== Clostridioides difficile hrcA Heat-inducible transcription repressor HrcA ==

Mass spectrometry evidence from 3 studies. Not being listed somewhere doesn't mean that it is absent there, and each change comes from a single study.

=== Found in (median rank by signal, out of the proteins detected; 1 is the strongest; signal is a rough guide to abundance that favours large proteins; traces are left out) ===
- spores [#440 of 1100 (1 study)]
- cultured cells [#1100 of 1700 (2 studies, 1000 to 1200)]

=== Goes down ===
- Clostridioides difficile 630 grown anaerobically in mGAM medium; co-culture with Agathobacter rectalis vs mono-culture: 1.8× (n=4)